Hex2Cer 18:1;O2/22:0

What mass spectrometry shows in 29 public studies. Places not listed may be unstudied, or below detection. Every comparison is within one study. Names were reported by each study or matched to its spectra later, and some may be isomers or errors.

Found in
- blood plasma (Homo sapiens): 4 studies
- liver (Mus musculus): 4 studies
- blood plasma (Mus musculus): 3 studies
- Abram cells (Canis lupus familiaris): 1 study
- Angus cells (Canis lupus familiaris): 1 study
- CTAC cells (Canis lupus familiaris): 1 study
- D17 cells (Canis lupus familiaris): 1 study
- Gracie cells (Canis lupus familiaris): 1 study
- HMPOS cells (Canis lupus familiaris): 1 study
- SB cells (Canis lupus familiaris): 1 study
- subcutaneous adipose tissue (Homo sapiens): 1 study
- visceral adipose tissue (Homo sapiens): 1 study
- melanoma xenograft tumor (Homo sapiens with Mus musculus): 1 study
- bone (Homo sapiens): 1 study
- intestinal lumen (Homo sapiens): 1 study
- stool (Homo sapiens): 1 study
- superior frontal white matter (Homo sapiens): 1 study
- superior parietal white matter (Homo sapiens): 1 study
- A375 cells (Homo sapiens): 1 study
- hippocampus (Homo sapiens): 1 study
- aortic valve (Homo sapiens): 1 study
- feces (Homo sapiens): 1 study
- MIA PaCa-2 cells (Homo sapiens): 1 study
- blood (Homo sapiens): 1 study
- HT-1080 cells (Homo sapiens): 1 study
- kidney (Mus musculus): 1 study
- heart (Mus musculus): 1 study
- CD8+ T cells (Mus musculus): 1 study
- bone marrow-derived macrophages (Mus musculus): 1 study

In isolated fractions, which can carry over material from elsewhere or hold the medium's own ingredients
- heart, mitochondria (Mus musculus): 1 study
- kidney cortex, mitochondria (Rattus norvegicus): 1 study

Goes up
- calcific vs mildly diseased section — tricuspid aortic valve tissue from female patients with fibro-calcific aortic valve disease — 2.9-fold (n=6)
- calcific vs mildly diseased section — tricuspid aortic valve tissue from male patients with fibro-calcific aortic valve disease — 1.7-fold (n=8)
- infarct region 3 h after ischemia/reperfusion vs sham control — left ventricle heart tissue of mice — 3.4-fold (n=6)
- infarct region 24 h after ischemia/reperfusion vs sham control — left ventricle heart tissue of mice — 2.7-fold (n=6)
- border region 3 days after ischemia/reperfusion vs sham control — left ventricle heart tissue of mice — 1.6-fold (n=6)

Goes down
- streptozotocin-induced diabetes (16 weeks) vs non-diabetic vehicle — blood plasma of adult male FVB/NJ mice — 1.7-fold (n=6)
- LPS plus IFNγ vs untreated — bone marrow-derived macrophages from mice — 1.7-fold (n=4)
- phosphoethanolamine (3 days) vs control medium — activated OT-I CD8+ T cells from mice expanded in culture — 4.6-fold (n=5)
- phosphoethanolamine (5 days) vs control medium — activated OT-I CD8+ T cells from mice expanded in culture — 4.7-fold (n=5)